# HSPH1 Heat shock protein 105 kDa, Homo sapiens [Q92598] (entries 1 to 272 of 1363)

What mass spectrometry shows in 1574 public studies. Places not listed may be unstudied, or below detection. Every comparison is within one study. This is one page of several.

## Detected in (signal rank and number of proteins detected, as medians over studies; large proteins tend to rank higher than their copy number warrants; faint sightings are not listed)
  fibroblasts (Homo sapiens with human cytomegalovirus)	no. 27 of 6600 (1 study)
  HFFF2 cells (Homo sapiens with Human betaherpesvirus 5)	no. 33 of 6800 (1 study)
  MEL202 R625G-DEG cells	no. 42 of 7900 (1 study)
  THP-1 macrophages (Homo sapiens with Vaccinia virus)	no. 43 of 7200 (1 study)
  JJN-3 cells	no. 52 of 8400 (1 study)
  RS4;11 cells	no. 47 of 5800 (1 study)
  OCI-Ly1 cells	no. 55 of 7900 (1 study)
  HaCaT cells (Homo sapiens with Human alphaherpesvirus 1)	no. 47 of 5800 (1 study)
  HFFF-TERT fibroblasts (Homo sapiens with human cytomegalovirus)	no. 50 of 5800 (1 study)
  NCI-H1568 cells	no. 62 of 7200 (1 study)
  GSC456 glioblastoma stem cells	no. 64 of 7000 (1 study)
  mammary epithelial and breast cancer cell lines	no. 52 of 4300 (1 study)
  naive pluripotent stem cells	no. 54 of 4300 (1 study)
  PL-21 cells	no. 64 of 5700 (1 study)
  WM-266-4 cells	no. 42 of 2500 (1 study)
  SIG-M5 cells	no. 66 of 5800 (1 study)
  Patu-T cells	no. 46 of 2800 (1 study)
  premotor cortex	no. 54 of 3700 (1 study)
  AC16 cells (Homo sapiens with Severe acute respiratory syndrome coronavirus 2)	no. 61 of 4400 (1 study)
  HEK293T cells (Homo sapiens with Severe acute respiratory syndrome coronavirus 2)	no. 68 of 5200 (1 study)
  92-1 cells	no. 52 of 2900 (1 study)
  HFFF-TERT fibroblasts (Homo sapiens with Human betaherpesvirus 5)	no. 84 of 7000 (2 studies, 58 to 110)
  A673 cells	no. 82 of 5900 (2 studies, 51 to 110)
  SKM-1 cells	no. 84 of 6000 (1 study)
  ML-2 cells	no. 83 of 5800 (1 study)
  RC-K8 cells	no. 98 of 7800 (1 study)
  lymphoblastoid cells	no. 69 of 3600 (2 studies, 49 to 89)
  LM2 cells	no. 99 of 7400 (1 study)
  1BR3-hTERT cells	no. 100 of 7400 (1 study)
  HLE-B3 cells	no. 82 of 4600 (1 study)
  OECM-1 cells	no. 100 of 6700 (1 study)
  SNU-423 cells	no. 100 of 6600 (1 study)
  T2 cells	no. 87 of 4700 (1 study)
  1321N1 cells	no. 130 of 11000 (1 study)
  TT cells	no. 120 of 8100 (1 study)
  NCI-H929 cells	no. 120 of 8500 (1 study)
  giant cell tumor of bone cells	no. 110 of 7000 (1 study)
  A549 cells (Homo sapiens with Simian adenovirus Y25 with Severe acute respiratory syndrome coronavirus 2)	no. 110 of 6400 (1 study)
  KYSE-270 cells	no. 120 of 8300 (1 study)
  BT-549 cells	no. 110 of 5900 (4 studies, 100 to 400)
  LS1034 cells	no. 120 of 7900 (1 study)
  MCF7 and T47D cells	no. 120 of 7400 (1 study)
  Ewing sarcoma xenograft tumors (Homo sapiens with Mus musculus)	no. 100 of 5600 (1 study)
  HK-2 cells (Homo sapiens with Severe acute respiratory syndrome coronavirus 2)	no. 96 of 4300 (1 study)
  KMS-34 cells	no. 100 of 4700 (1 study)
  HFFF-TERT fibroblasts (Homo sapiens with Vaccinia virus)	no. 130 of 6900 (2 studies, 100 to 150)
  KBM-7 cells	no. 140 of 7500 (1 study)
  HFFF-TERT fibroblasts	no. 130 of 6900 (2 studies, 100 to 160)
  SW480 and SW620 cells	no. 97 of 3700 (1 study)
  U1 cells (Homo sapiens with Human immunodeficiency virus 1)	no. 130 of 6400 (1 study)
  NCM460 cells	no. 60 of 1300 (1 study)
  urothelial tumor cells	no. 100 of 3700 (1 study)
  SW1990 cells	no. 140 of 7000 (1 study)
  293T cells (Homo sapiens with Severe acute respiratory syndrome coronavirus 2)	no. 150 of 7600 (1 study)
  UPMD2 cells	no. 99 of 3200 (1 study)
  NBL-S cells	no. 110 of 3900 (1 study)
  SCC13 cells	no. 120 of 4400 (1 study)
  embryoid bodies	no. 150 of 7200 (1 study)
  cervical squamous cell carcinoma cells	no. 140 of 6300 (1 study)
  GAMG cells	no. 150 of 7000 (2 studies, 120 to 190)
  air-liquid interface bronchial epithelial cultures (Homo sapiens with Rhinovirus C)	no. 81 of 1900 (1 study)
  LUHMES cells	no. 130 of 4700 (2 studies, 26 to 230)
  low-grade serous ovarian cancer cells	no. 110 of 3400 (1 study)
  A375 cells	no. 140 of 5800 (15 studies, middle half 110 to 260)
  fibroblasts (Homo sapiens with Murine respirovirus)	no. 160 of 7300 (1 study)
  QH cells	no. 110 of 3500 (1 study)
  OCI-AML5 cells	no. 150 of 5900 (1 study)
  MM6 cells	no. 150 of 5900 (1 study)
  KG-1 cells	no. 150 of 6000 (1 study)
  JeKo-1 cells	no. 140 of 5500 (1 study)
  HCCLM3 cells	no. 150 of 5800 (1 study)
  SW480 cells	no. 160 of 6500 (9 studies, middle half 120 to 180)
  urothelial tumoroids	no. 120 of 3800 (1 study)
  C1R cells	no. 94 of 2200 (1 study)
  NALM-6 cells	no. 180 of 8100 (1 study)
  SW1463 cells	no. 190 of 8600 (1 study)
  SK-N-SH cells (Homo sapiens with Severe acute respiratory syndrome coronavirus 2)	no. 140 of 4600 (1 study)
  iPSC-derived dopaminergic neurons	no. 190 of 8800 (1 study)
  LM3 cells	no. 150 of 5300 (1 study)
  HAP1 cells	no. 170 of 7000 (12 studies, middle half 140 to 330)
  stem cell-derived cerebral organoids	no. 150 of 5600 (1 study)
  cancer cell lines	no. 170 of 6900 (2 studies, 64 to 280)
  MDA-MB-231-LM2 cells	no. 160 of 5600 (1 study)
  MOLT-4 cells	no. 160 of 5600 (2 studies, 130 to 180)
  MDA-MB-468 cells	no. 160 of 5600 (5 studies, 68 to 190)
  K029A cells	no. 170 of 6600 (1 study)
  SeAx cells	no. 130 of 3500 (1 study)
  A431/CCKBR cells	no. 130 of 3500 (1 study)
  SUIT-2.028 cells	no. 91 of 1700 (1 study)
  HEL92.1.7 cells	no. 170 of 5800 (1 study)
  A1847 cells	no. 150 of 4400 (1 study)
  dorsolateral prefrontal cortex	no. 120 of 2800 (1 study)
  lymphoma cell lines	no. 220 of 9100 (1 study)
  HUVEC-CS cells	no. 180 of 5900 (1 study)
  hTERT RPE-1 cells	no. 190 of 7100 (3 studies, 89 to 460)
  MRC-5 cells (Homo sapiens with Simian adenovirus Y25 with Severe acute respiratory syndrome coronavirus 2)	no. 180 of 5900 (1 study)
  cultured breast cell line	no. 190 of 6900 (1 study)
  Hs 766T cells	no. 110 of 2400 (2 studies, 83 to 140)
  iPSC-derived neural cells	no. 210 of 8300 (1 study)
  A-498 cells	no. 170 of 5300 (2 studies, 140 to 190)
  U251 cells	no. 170 of 5400 (3 studies, 130 to 320)
  NT2-D1 cells	no. 160 of 4800 (1 study)
  Mono-Mac-6 cells	no. 180 of 6000 (1 study)
  PLB-985 cells	no. 180 of 5900 (1 study)
  C-28/I2 cells	no. 150 of 3800 (1 study)
  BT-20 cells	no. 190 of 6000 (2 studies, 53 to 320)
  293T cells	no. 180 of 5400 (2 studies, 150 to 200)
  Caco-2 cells (Homo sapiens with Severe acute respiratory syndrome coronavirus 2)	no. 170 of 5100 (4 studies, 120 to 360)
  Huh7 cells (Homo sapiens with Severe acute respiratory syndrome coronavirus 2)	no. 180 of 5900 (2 studies, 110 to 260)
  Hep3B2.1-7 cells	no. 200 of 6600 (1 study)
  A549-hACE2 cells (Homo sapiens with Severe acute respiratory syndrome coronavirus 2)	no. 200 of 6700 (1 study)
  Huh7 cells (Homo sapiens with SARS coronavirus)	no. 200 of 6500 (1 study)
  luminal progenitor cells	no. 190 of 5800 (1 study)
  MD55A3 cells	no. 220 of 7700 (1 study)
  SD-1 cells	no. 190 of 5700 (1 study)
  gastric cancer cell lines	no. 220 of 7500 (1 study)
  cultured cancer cells	no. 230 of 8300 (1 study)
  UT-7 cells	no. 190 of 5900 (1 study)
  MNT-1 cells	no. 190 of 5800 (2 studies, 44 to 340)
  PC-3 and PC-3M cells	no. 130 of 2600 (1 study)
  DLD-1 cells	no. 160 of 3800 (9 studies, middle half 140 to 370)
  U2OS cells	no. 180 of 4800 (20 studies, middle half 85 to 360)
  HPNE cells	no. 180 of 4900 (1 study)
  OV81.2 cells	no. 220 of 7200 (1 study)
  A549-hACE2 cells	no. 210 of 6700 (1 study)
  A375R cells	no. 200 of 5600 (1 study)
  MCF7-TR cells	no. 94 of 1300 (1 study)
  SNU-C5 cells (Homo sapiens with Escherichia coli)	no. 250 of 9100 (1 study)
  bladder cancer cell lines	no. 180 of 4900 (1 study)
  HL-60 cells	no. 160 of 3800 (5 studies, 100 to 520)
  SCaBER cells	no. 200 of 5400 (1 study)
  urothelial cells	no. 230 of 7500 (1 study)
  HT-29 cells	no. 230 of 7100 (6 studies, 39 to 730)
  OE33 cells	no. 180 of 4600 (2 studies, 80 to 280)
  A549 cells (Homo sapiens with Human adenovirus C serotype 5)	no. 200 of 5600 (1 study)
  MIA PaCa-2 cells	no. 190 of 5100 (13 studies, middle half 110 to 260)
  SUM159PT cells	no. 200 of 5600 (6 studies, 75 to 530)
  NB4 cells	no. 190 of 4900 (2 studies, 140 to 240)
  urothelial cells (Homo sapiens with BK polyomavirus)	no. 240 of 7500 (1 study)
  iPSC-derived neuronal cells	no. 240 of 7600 (1 study)
  nasal epithelium ALI culture	no. 180 of 4300 (1 study)
  retinal pigment epithelium	no. 230 of 7100 (1 study)
  U937 cells	no. 200 of 5400 (6 studies, 61 to 1100)
  hippocampal graft (Homo sapiens with Mus musculus)	no. 240 of 7600 (1 study)
  SNU-C5 cells	no. 250 of 8000 (1 study)
  SCC61 cells	no. 160 of 3300 (1 study)
  AsPC-1 cells	no. 180 of 4000 (3 studies, 110 to 280)
  SiHa cells (Homo sapiens with Human papillomavirus type 16)	no. 180 of 3900 (1 study)
  HMy2.C1R cells	no. 250 of 7700 (1 study)
  iPSC-derived astrocytes (Homo sapiens with JC polyomavirus)	no. 250 of 7600 (1 study)
  THP-1 cells (Homo sapiens with Semliki Forest virus)	no. 200 of 4900 (1 study)
  entorhinal cortex	no. 200 of 4800 (1 study)
  kidney tubular epithelial cells	no. 280 of 9200 (1 study)
  A549 cells (Homo sapiens with Influenza A virus)	no. 250 of 7100 (4 studies, 180 to 510)
  SUIT-2 cells	no. 140 of 2300 (2 studies)
  WM239A cells	no. 260 of 7200 (1 study)
  MDA-MB-435 cells	no. 140 of 2000 (1 study)
  KARPAS-45 cells	no. 180 of 3400 (1 study)
  osteosarcoma cells	no. 260 of 7100 (1 study)
  NLF cells	no. 180 of 3600 (1 study)
  Capan-2 cells	no. 150 of 2400 (3 studies, 120 to 240)
  SH-SY5Y cells	no. 260 of 7100 (16 studies, middle half 150 to 390)
  BJ-5ta cells	no. 250 of 6400 (1 study)
  cortical organoids	no. 220 of 4800 (5 studies, 160 to 320)
  ALL-SIL cells	no. 180 of 3300 (1 study)
  Huh7 cells (Homo sapiens with MERS coronavirus)	no. 260 of 6900 (1 study)
  A549 cells (Homo sapiens with Severe acute respiratory syndrome coronavirus 2)	no. 200 of 4100 (4 studies, 110 to 570)
  EOL-1 cells	no. 240 of 5900 (1 study)
  Kasumi-1 cells	no. 230 of 5000 (2 studies, 120 to 340)
  MAST109 cells	no. 300 of 8700 (1 study)
  SKOV3-IP1 cells	no. 260 of 6300 (1 study)
  dermal lymphatic endothelial cells	no. 220 of 4600 (1 study)
  induced pluripotent stem cells	no. 270 of 7000 (20 studies, middle half 220 to 420)
  colon cancer cells	no. 260 of 6100 (1 study)
  CA1 region of hippocampus	no. 240 of 5300 (1 study)
  Ramos cells	no. 220 of 4500 (5 studies, 120 to 610)
  HBEC3-KT cells	no. 220 of 4600 (1 study)
  MRC-5 cells	no. 200 of 3500 (3 studies, 140 to 660)
  LNCaP AI cells	no. 270 of 6700 (1 study)
  nasal epithelium ALI culture (Homo sapiens with Severe acute respiratory syndrome coronavirus 2)	no. 220 of 4300 (1 study)
  AGS cells	no. 240 of 5300 (3 studies, 220 to 370)
  SK-N-BE(2) cells (Homo sapiens with Human alphaherpesvirus 3)	no. 250 of 5600 (1 study)
  TEX cells	no. 270 of 6800 (1 study)
  C-33 A cells	no. 120 of 1400 (1 study)
  N/TERT keratinocytes	no. 230 of 4700 (1 study)
  UM-UC-3 cells	no. 220 of 4100 (2 studies, 140 to 290)
  SQ20B cells	no. 190 of 3200 (1 study)
  Panc 10.05 cells	no. 250 of 5500 (1 study)
  Panc-1 cells	no. 250 of 5600 (8 studies, middle half 220 to 260)
  LS180 cells	no. 350 of 11000 (1 study)
  hippocampus	no. 220 of 4100 (4 studies, 91 to 330)
  HCT116 cells	no. 250 of 5600 (30 studies, middle half 110 to 380)
  OCI cells	no. 180 of 2900 (1 study)
  A549 cells	no. 270 of 6100 (32 studies, middle half 180 to 400)
  SK-MEL-147 cells	no. 310 of 8000 (1 study)
  BxPC-3 cells	no. 200 of 3300 (3 studies, 200 to 210)
  OVCAR-8 cells	no. 270 of 6000 (3 studies, 66 to 430)
  WaGa cells (Homo sapiens with Merkel cell polyomavirus)	no. 220 of 4200 (1 study)
  parietal cortex	no. 210 of 3700 (1 study)
  activated CD4+ T cells	no. 210 of 3400 (1 study)
  H1299 cells	no. 300 of 7300 (3 studies, 160 to 320)
  Caco-2 cells	no. 240 of 4500 (7 studies, 160 to 860)
  trophectoderm-like cells	no. 330 of 8600 (1 study)
  SEM cells	no. 320 of 8100 (1 study)
  renal proximal tubular epithelial cells (Homo sapiens with BK polyomavirus)	no. 310 of 7500 (1 study)
  MOLM-13 cells	no. 250 of 4800 (4 studies, 160 to 410)
  NCH82 cells	no. 180 of 2600 (1 study)
  WPMY-1 cells	no. 200 of 3100 (1 study)
  Calu-3 cells (Homo sapiens with Severe acute respiratory syndrome coronavirus 2)	no. 310 of 7400 (4 studies, 180 to 600)
  iPSC-derived myoblasts	no. 270 of 5700 (1 study)
  MKN cells	no. 170 of 2200 (1 study)
  ERα-CALUX cells	no. 250 of 4700 (1 study)
  A549 cells (Homo sapiens with Influenza B virus)	no. 260 of 5300 (1 study)
  cholangiocytes	no. 310 of 7500 (1 study)
  SF188 cells	no. 190 of 2800 (1 study)
  LOUCY cells	no. 220 of 3600 (1 study)
  NB1 cells	no. 340 of 8300 (2 studies, 300 to 370)
  temporal lobe	no. 230 of 3800 (1 study)
  A549-ACE2 cells (Homo sapiens with Severe acute respiratory syndrome coronavirus 2)	no. 280 of 5700 (3 studies, 230 to 480)
  perirhinal cortex	no. 260 of 4900 (1 study)
  SU.86.86 cells	no. 330 of 7900 (1 study)
  Burkitt lymphoma tumor	no. 260 of 4900 (1 study)
  renal proximal tubular epithelial cells	no. 330 of 7500 (1 study)
  HEK293A cells	no. 250 of 4400 (1 study)
  Flp-In 293 cells	no. 330 of 7700 (1 study)
  VM-Cub-1 cells	no. 190 of 2400 (1 study)
  H9 embryonic stem cells	no. 260 of 4600 (1 study)
  UPMM3 cells	no. 220 of 3200 (1 study)
  testis	no. 240 of 3900 (2 studies, 210 to 270)
  A431 cells	no. 300 of 6200 (4 studies, 230 to 950)
  MelJuSo cells	no. 280 of 5000 (2 studies, 200 to 350)
  SW620 cells	no. 280 of 5000 (6 studies, 180 to 420)
  iPS cells	no. 230 of 3400 (5 studies, 190 to 450)
  osteoblasts	no. 330 of 7100 (1 study)
  trophoblast stem cells	no. 290 of 5200 (2 studies, 95 to 480)
  fibroblasts (Homo sapiens with Human betaherpesvirus 5)	no. 330 of 6900 (1 study)
  low-grade serous ovarian carcinoma cell lines	no. 290 of 5500 (1 study)
  Mast97 cells	no. 370 of 8700 (1 study)
  KCNR cells	no. 370 of 8700 (1 study)
  differentiated neural progenitor cells	no. 310 of 5900 (1 study)
  frontal cortex	no. 240 of 3500 (6 studies, 140 to 370)
  SK-MEL-28 cells	no. 340 of 7000 (2 studies, 200 to 480)
  A2780 cells	no. 320 of 6100 (4 studies, 150 to 460)
  A549-ACE2 cells	no. 310 of 5700 (3 studies, 210 to 460)
  P12-ICHIKAWA cells	no. 240 of 3300 (1 study)
  COR-L24 cells	no. 380 of 8500 (1 study)
  HEK293T cells	no. 290 of 4900 (49 studies, middle half 180 to 410)
  mesenchymal stem cells	no. 330 of 6300 (3 studies, 140 to 400)
  H1688 cells	no. 190 of 2200 (1 study)
  HK-2 cells	no. 280 of 4600 (2 studies, 210 to 350)
  brain microvascular endothelial cells	no. 290 of 4900 (5 studies, 230 to 500)
  SK-N-SH cells (Homo sapiens with West Nile virus)	no. 240 of 3200 (1 study)
  PSN1 cells	no. 400 of 8900 (1 study)
  THP-1 cells	no. 280 of 4400 (20 studies, middle half 190 to 400)
  RPTEC/TERT1 cells	no. 240 of 3300 (2 studies, 240 to 250)
  NCI-H1650 cells	no. 240 of 3300 (1 study)
  KM12L4a cells	no. 320 of 5600 (1 study)
  HPB-ALL cells	no. 240 of 3200 (1 study)
  HFE cells	no. 170 of 1700 (1 study)
  MO3.13 cells	no. 190 of 2000 (3 studies, 63 to 260)
  SaOS-2 cells	no. 310 of 5400 (2 studies, 73 to 560)
  MCF7 cells	no. 270 of 4100 (38 studies, middle half 190 to 410)
  RPE1 cells	no. 240 of 3000 (5 studies, 120 to 510)
  KG-1a cells	no. 330 of 6000 (1 study)
  PC-3 cells	no. 310 of 5200 (11 studies, middle half 170 to 560)
  SET-2 cells	no. 330 of 5900 (1 study)
  T24 cells	no. 290 of 4400 (4 studies, 150 to 1300)
  RPMI-8226 cells	no. 300 of 4900 (3 studies, 110 to 720)
  786-O cells	no. 180 of 1600 (3 studies, 120 to 210)
  CCRF-CEM cells	no. 260 of 3600 (1 study)
  neural progenitor cells	no. 280 of 4000 (6 studies, 200 to 790)
  DKFZ-BT40 cells	no. 330 of 5600 (1 study)